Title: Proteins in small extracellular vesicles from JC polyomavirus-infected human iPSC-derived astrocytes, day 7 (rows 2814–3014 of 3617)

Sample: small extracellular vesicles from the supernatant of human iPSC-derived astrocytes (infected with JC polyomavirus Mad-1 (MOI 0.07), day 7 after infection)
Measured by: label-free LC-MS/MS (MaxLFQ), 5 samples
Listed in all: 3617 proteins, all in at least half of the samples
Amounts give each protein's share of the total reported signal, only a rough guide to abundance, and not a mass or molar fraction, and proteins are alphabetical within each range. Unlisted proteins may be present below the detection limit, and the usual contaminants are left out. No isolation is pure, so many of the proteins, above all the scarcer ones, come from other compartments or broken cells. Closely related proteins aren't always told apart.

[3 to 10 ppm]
Phospholipid-transporting ATPase ABCA3 (ABCA3): known location: endosome and multivesicular body membrane; Arf-GAP with coiled-coil, ANK repeat and PH domain-containing protein 2 (ACAP2): known location: cell membrane and endosome membrane; Disintegrin and metalloproteinase domain-containing protein 19 (ADAM19): known location: membrane; A disintegrin and metalloproteinase with thrombospondin motifs 1 (ADAMTS1): known location: secreted and extracellular space; ATPase family gene 2 protein homolog A (AFG2A): known location: cytoplasm and mitochondrion; A-kinase anchor protein 13 (AKAP13): known location: cytoplasm and cytosol; RAC-alpha serine/threonine-protein kinase (AKT1): known location: cytoplasm and nucleus; ADP-ribosylation factor GTPase-activating protein 1 (ARFGAP1): known location: cytoplasm and Golgi; Brefeldin A-inhibited guanine nucleotide-exchange protein 1 (ARFGEF1): known location: cytoplasm and perinuclear region; Arfaptin-1 (ARFIP1): known location: Golgi; Arginase-1 (ARG1): known location: cytoplasm and cytoplasmic granule; Rho GTPase-activating protein 39 (ARHGAP39): known location: nucleus; Rho guanine nucleotide exchange factor 40 (ARHGEF40): known location: cytoplasm; ADP-ribosylation factor-like protein 15 (ARL15); Arylsulfatase A (ARSA): known location: endoplasmic reticulum and lysosome; Arf-GAP with SH3 domain, ANK repeat and PH domain-containing protein 1 (ASAP1): known location: cytoplasm and membrane; ATP synthase peripheral stalk subunit F6, mitochondrial (ATP5PF): known location: mitochondrion; Vesicle transport protein SEC20 (BNIP1): known location: endoplasmic reticulum and mitochondrion; ADP-ribosyl cyclase/cyclic ADP-ribose hydrolase 2 (BST1): known location: cell membrane.
Protein BUD31 homolog (BUD31): known location: nucleus; Uncharacterized protein C1orf21 (C1orf21); Calpain-7 (CAPN7): known location: nucleus; Caskin-2 (CASKIN2): known location: cytoplasm; Caspase-7 (CASP7): known location: cytoplasm and cytosol; Cyclin-dependent kinase 4 (CDK4): known location: cytoplasm and nucleus; CDK5 regulatory subunit-associated protein 3 (CDK5RAP3): known location: endoplasmic reticulum and cytoplasm; Centrosomal protein of 170 kDa (CEP170): known location: cytoplasm and cytoskeleton; Chondroadherin-like protein (CHADL): known location: secreted and extracellular space; Chromodomain-helicase-DNA-binding protein 1 (CHD1): known location: nucleus and cytoplasm; Calcium homeostasis endoplasmic reticulum protein (CHERP): known location: cytoplasm and perinuclear region; Chitinase domain-containing protein 1 (CHID1): known location: secreted and lysosome; Carbohydrate sulfotransferase 3 (CHST3): known location: Golgi; Protein CIP2A (CIP2A): known location: cytoplasm and chromosome; CLIP-associating protein 2 (CLASP2): known location: cytoplasm and cytoskeleton; Putative lipid scramblase CLPTM1 (CLPTM1): known location: membrane; CCHC-type zinc finger nucleic acid binding protein (CNBP): known location: nucleus and cytoplasm; CCR4-NOT transcription complex subunit 3 (CNOT3): known location: cytoplasm and nucleus; CB1 cannabinoid receptor-interacting protein 1 (CNRIP1).
Bifunctional coenzyme A synthase (COASY): known location: cytoplasm and mitochondrion; Collagen alpha-1(IV) chain (COL4A1): known location: secreted and extracellular space; Cytochrome c oxidase subunit 6B1 (COX6B1): known location: mitochondrion; Carnitine O-acetyltransferase (CRAT): known location: endoplasmic reticulum and peroxisome; Cartilage-associated protein (CRTAP): known location: secreted and extracellular space; Carboxy-terminal domain RNA polymerase II polypeptide A small phosphatase 1 (CTDSP1): known location: nucleus; CTTNBP2 N-terminal-like protein (CTTNBP2NL): known location: cell projection and lamellipodium; Cullin-2 (CUL2): known location: nucleus; C-X-C chemokine receptor type 4 (CXCR4): known location: cell membrane and cell junction; Disabled homolog 2-interacting protein (DAB2IP): known location: cytoplasm and cell membrane; DENN domain-containing protein 4C (DENND4C): known location: cytoplasmic vesicle membrane and cell membrane; Dehydrogenase/reductase SDR family member 1 (DHRS1): known location: endoplasmic reticulum; ATP-dependent DNA/RNA helicase DHX36 (DHX36): known location: nucleus and cytoplasm; Diablo IAP-binding mitochondrial protein (DIABLO): known location: mitochondrion and cytoplasm; Protein diaphanous homolog 3 (DIAPH3): known location: cytoplasm and nucleus; Dynein axonemal heavy chain 8 (DNAH8): known location: cytoplasm and cytoskeleton; Deoxyribonuclease-2-alpha (DNASE2): known location: lysosome; Protein dpy-30 homolog (DPY30): known location: nucleus and Golgi; Dystrobrevin beta (DTNB): known location: cytoplasm and postsynaptic density.
3-beta-hydroxysteroid-Delta(8),Delta(7)-isomerase (EBP): known location: endoplasmic reticulum and nucleus; Delta(3,5)-Delta(2,4)-dienoyl-CoA isomerase, mitochondrial (ECH1): known location: mitochondrion and peroxisome; Selenocysteine-specific elongation factor (EEFSEC): known location: cytoplasm and nucleus; Translation initiation factor eIF2B subunit alpha (EIF2B1): known location: cytoplasm and cytosol; EARP and GARP complex-interacting protein 1 (EIPR1): known location: Golgi; Emerin (EMD): known location: nucleus; Echinoderm microtubule-associated protein-like 1 (EML1): known location: cytoplasm and perinuclear region; Transcription and mRNA export factor ENY2 (ENY2): known location: nucleus and nucleoplasm; FAS-associated death domain protein (FADD): known location: cytoplasm; Peptidyl-prolyl cis-trans isomerase FKBP5 (FKBP5): known location: cytoplasm and nucleus; Peptidyl-prolyl cis-trans isomerase FKBP7 (FKBP7): known location: endoplasmic reticulum; Fibronectin type III and SPRY domain-containing protein 1 (FSD1): known location: cytoplasm and cytoskeleton; Cyclin-G-associated kinase (GAK): known location: cytoplasm and perinuclear region; Galactose mutarotase (GALM): known location: cytoplasm; Polypeptide N-acetylgalactosaminyltransferase 16 (GALNT16): known location: Golgi; Growth/differentiation factor 6 (GDF6): known location: secreted; Beta-galactosidase (GLB1): known location: lysosome and cytoplasm; Guanine nucleotide-binding protein G(I)/G(S)/G(O) subunit gamma-7 (GNG7): known location: cell membrane; Glucosamine-6-phosphate deaminase 1 (GNPDA1): known location: cytoplasm.
Golgin subfamily A member 2 (GOLGA2): known location: Golgi and endoplasmic reticulum; Protein GPR107 (GPR107): known location: cell membrane and Golgi; GRIP1-associated protein 1 (GRIPAP1): known location: early endosome membrane and recycling endosome membrane; Progranulin (GRN): known location: secreted and lysosome; G-rich sequence factor 1 (GRSF1): known location: mitochondrion and cytoplasm; General transcription factor 3C polypeptide 5 (GTF3C5): known location: nucleus; Very-long-chain (3R)-3-hydroxyacyl-CoA dehydratase 2 (HACD2): known location: endoplasmic reticulum; Histone acetyltransferase type B catalytic subunit (HAT1): known location: nucleus and mitochondrion; Probable E3 ubiquitin-protein ligase HERC4 (HERC4): known location: cytoplasm and cytosol; Heparan sulfate glucosamine 3-O-sulfotransferase 1 (HS3ST1): known location: Golgi; Interferon regulatory factor 3 (IRF3): known location: cytoplasm and nucleus; Uncharacterized protein KIAA2013 (KIAA2013): known location: membrane; Kinesin-like protein KIFC1 (KIFC1): known location: nucleus and cytoplasm; LEM domain-containing protein 2 (LEMD2): known location: nucleus and cytoplasm; Leucine-rich repeat-containing G-protein coupled receptor 4 (LGR4): known location: cell membrane; Phospholysine phosphohistidine inorganic pyrophosphate phosphatase (LHPP): known location: cytoplasm and nucleus; LIM domain only protein 7 (LMO7); Low-density lipoprotein receptor-related protein 6 (LRP6): known location: cell membrane and endoplasmic reticulum; Leucine-rich PPR motif-containing protein, mitochondrial (LRPPRC): known location: mitochondrion and nucleus.
Leucine-rich repeat-containing protein 1 (LRRC1): known location: cytoplasm and membrane; Leucine-rich repeat-containing protein 20 (LRRC20); Protein LSM14 homolog B (LSM14B): known location: cytoplasm and cytoplasmic ribonucleoprotein granule; Dolichyl-diphosphooligosaccharide--protein glycosyltransferase subunit MAGT1 (MAGT1): known location: cell membrane and endoplasmic reticulum; MAP kinase-activated protein kinase 2 (MAPKAPK2): known location: cytoplasm and nucleus; Acyl-coenzyme A thioesterase MBLAC2 (MBLAC2): known location: endoplasmic reticulum and cell membrane; Muscleblind-like protein 1 (MBNL1): known location: nucleus and cytoplasm; Multiple epidermal growth factor-like domains protein 8 (MEGF8): known location: membrane; Methyltransferase-like 26 (METTL26); Ras-related protein M-Ras (MRAS): known location: cell membrane; Microtubule cross-linking factor 1 (MTCL1): known location: lateral cell membrane and apical cell membrane; Phosphatidylinositol-3-phosphate phosphatase MTMR1 (MTMR1): known location: cell membrane and cytoplasm; Matrix remodeling-associated protein 8 (MXRA8): known location: cell membrane and cell junction; ATP-dependent (S)-NAD(P)H-hydrate dehydratase (NAXD): known location: mitochondrion; Neurochondrin (NCDN): known location: cytoplasm and cytosol; NADH dehydrogenase [ubiquinone] 1 alpha subcomplex subunit 6 (NDUFA6): known location: mitochondrion; NIF3-like protein 1 (NIF3L1): known location: cytoplasm and nucleus; Neuroligin-2 (NLGN2): known location: cell membrane and postsynaptic cell membrane; Nucleoside diphosphate kinase, mitochondrial (NME4): known location: mitochondrion.
Kinetochore protein Nuf2 (NUF2): known location: nucleus and chromosome; Nuclear pore complex protein Nup88 (NUP88): known location: nucleus and nuclear pore complex; Occludin (OCLN): known location: cell membrane and cell junction; Protein OS-9 (OS9): known location: endoplasmic reticulum; Protocadherin-9 (PCDH9): known location: cell membrane; p53 and DNA damage-regulated protein 1 (PDRG1): known location: cytoplasm; Post-GPI attachment to proteins factor 6 (PGAP6): known location: cell membrane and lysosome; Phosphatidylinositol 4-phosphate 3-kinase C2 domain-containing subunit alpha (PIK3C2A): known location: cell membrane and cytoplasmic vesicle; Phosphatidylinositol 3-kinase regulatory subunit beta (PIK3R2); Type 2 phosphatidylinositol 4,5-bisphosphate 4-phosphatase (PIP4P2): known location: late endosome membrane and lysosome; Pyruvate kinase PKLR (PKLR); Plakophilin-4 (PKP4): known location: cell junction and desmosome; Pleckstrin homology domain-containing family B member 2 (PLEKHB2): known location: recycling endosome membrane; Phospholipid scramblase 1 (PLSCR1): known location: cell membrane and nucleus; Inorganic pyrophosphatase 2, mitochondrial (PPA2): known location: mitochondrion; Serine/threonine-protein phosphatase PP1-alpha catalytic subunit (PPP1CA): known location: cytoplasm and nucleus; Serine/threonine-protein phosphatase 2A 65 kDa regulatory subunit A beta isoform (PPP2R1B); cAMP-dependent protein kinase catalytic subunit beta (PRKACB): known location: cytoplasm and cell membrane; Protein kinase C iota type (PRKCI): known location: cytoplasm and membrane.
Proteasome assembly chaperone 2 (PSMG2): known location: nucleus; Proteasome assembly chaperone 4 (PSMG4); Tyrosine-protein phosphatase non-receptor type 12 (PTPN12): known location: cytoplasm and cell junction; Tyrosine-protein phosphatase non-receptor type 9 (PTPN9): known location: cytoplasm; Periodic tryptophan protein 1 homolog (PWP1): known location: nucleus and nucleolus; Ras-related protein Rab-33B (RAB33B/RAB33A): known location: Golgi and preautophagosomal structure membrane; Ras-related protein Rab-34 (RAB34): known location: cytoplasm and Golgi; Geranylgeranyl transferase type-2 subunit beta (RABGGTB); RNA-binding protein 14 (RBM14): known location: nucleus and nucleolus; Receptor expression-enhancing protein 3 (REEP3): known location: endoplasmic reticulum; RAB11-binding protein RELCH (RELCH): known location: recycling endosome and Golgi; Repulsive guidance molecule B (RGMB): known location: cell membrane and membrane raft; Regulator of G-protein signaling 20 (RGS20): known location: membrane and nucleus; RING-box protein 2 (RNF7): known location: cytoplasm and nucleus; Ribosomal protein S6 kinase alpha-3 (RPS6KA3): known location: nucleus and cytoplasm; RING finger and SPRY domain-containing protein 1 (RSPRY1): known location: secreted; Protein RUFY3 (RUFY3): known location: cytoplasm and endomembrane system; Phosphatidylinositol-3-phosphatase SAC1 (SACM1L): known location: endoplasmic reticulum and Golgi; Histone deacetylase complex subunit SAP18 (SAP18): known location: nucleus and cytoplasm.
Spliceosome associated factor 3, U4/U6 recycling protein (SART3): known location: nucleus and nucleoplasm; Selenoprotein F (SELENOF): known location: endoplasmic reticulum; Selenide, water dikinase 1 (SEPHS1): known location: cell membrane and nucleus; Serpin B8 (SERPINB8): known location: cytoplasm; Seizure 6-like protein 2 (SEZ6L2): known location: cell membrane and endoplasmic reticulum; Splicing factor 3A subunit 1 (SF3A1): known location: nucleus; Solute carrier family 38 member 10 (SLC38A10): known location: membrane; E3 ubiquitin-protein ligase SMURF2 (SMURF2): known location: nucleus and cytoplasm; Sperm-associated antigen 1 (SPAG1): known location: cytoplasm and dynein axonemal particle; SPRY domain-containing protein 7 (SPRYD7); Sushi repeat-containing protein SRPX (SRPX): known location: cell surface; Striatin-interacting protein 1 (STRIP1): known location: cytoplasm; Syntaxin-16 (STX16): known location: Golgi and cytoplasm; Syntaxin-5 (STX5): known location: endoplasmic reticulum and Golgi; TGF-beta-activated kinase 1 and MAP3K7-binding protein 2 (TAB2): known location: membrane and endosome membrane; TATA-binding protein-associated factor 2N (TAF15): known location: nucleus and cytoplasm; Teneurin-4 (TENM4): known location: cell membrane and cell projection; Transforming growth factor-beta-induced protein ig-h3 (TGFBI): known location: secreted and extracellular space; Cytotoxic granule associated RNA binding protein TIA1 (TIA1): known location: nucleus and cytoplasm.
Rho guanine nucleotide exchange factor TIAM1 (TIAM1): known location: cell junction and cell membrane; Mitochondrial import inner membrane translocase subunit Tim9 (TIMM9): known location: mitochondrion; Transmembrane 9 superfamily member 4 (TM9SF4): known location: membrane and Golgi; Translation machinery-associated protein 7 (TMA7); Transmembrane protein 106B (TMEM106B): known location: late endosome membrane and lysosome; Cell cycle control protein 50A (TMEM30A): known location: membrane and cell membrane; Torsin-1A-interacting protein 1 (TOR1AIP1): known location: nucleus; E3 ubiquitin-protein ligase TRIM47 (TRIM47): known location: cytoplasm and nucleus; E3 ubiquitin-protein ligase TRIP12 (TRIP12): known location: nucleus and nucleoplasm; tRNA 2'-phosphotransferase 1 (TRPT1); Tetratricopeptide repeat protein 7B (TTC7B): known location: cytoplasm and cytosol; Gamma-tubulin complex component 3 (TUBGCP3): known location: cytoplasm and cytoskeleton; UDP-N-acetylhexosamine pyrophosphorylase (UAP1): known location: cytoplasm and cytosol; Ubiquitin-like modifier-activating enzyme 5 (UBA5): known location: cytoplasm and nucleus; Ubiquitin-conjugating enzyme E2 H (UBE2H); Ubiquitin-conjugating enzyme E2 Z (UBE2Z): known location: cytoplasm and nucleus; Ubiquitin-like protein 5 (UBL5): known location: cytoplasm and nucleus; Ubiquilin-2 (UBQLN2): known location: cytoplasm and nucleus; Ubiquilin-4 (UBQLN4): known location: nucleus and cytoplasm.
Cytochrome b-c1 complex subunit 2, mitochondrial (UQCRC2): known location: mitochondrion; Ubiquitin carboxyl-terminal hydrolase 15 (USP15): known location: cytoplasm and nucleus; Ubiquitin carboxyl-terminal hydrolase 47 (USP47): known location: cytoplasm; Vacuolar protein sorting-associated protein 26B (VPS26B): known location: cytoplasm and membrane; Vacuolar protein sorting-associated protein 52 homolog (VPS52): known location: Golgi and endosome membrane; Serine/threonine-protein kinase VRK1 (VRK1): known location: nucleus and cytoplasm; Vesicle transport through interaction with t-SNAREs homolog 1A (VTI1A): known location: cytoplasmic vesicle and Golgi; WD repeat-containing protein 13 (WDR13): known location: nucleus; Wolframin (WFS1): known location: endoplasmic reticulum and cytoplasmic vesicle; Serine/threonine-protein kinase WNK1 (WNK1): known location: cytoplasm and nucleus; Palmitoyltransferase ZDHHC20 (ZDHHC20): known location: Golgi and cell membrane.